**Drosophila melanogaster Probable Ufm1-specific protease 1 (Ufsp1) [Q4V6M7]**

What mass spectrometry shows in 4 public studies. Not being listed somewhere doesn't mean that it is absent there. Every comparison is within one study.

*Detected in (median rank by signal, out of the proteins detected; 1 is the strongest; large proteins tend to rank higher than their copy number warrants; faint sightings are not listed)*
testis | rank 2200 of 5700 (1 study)
S2R+ cells | rank 2600 of 4200 (1 study)
larva | rank 3500 of 5000 (1 study)

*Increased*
whole third instar Drosophila melanogaster larvae | heterozygous atg2 mutation vs mtDNA mutator alone | 3.2-fold (n=4)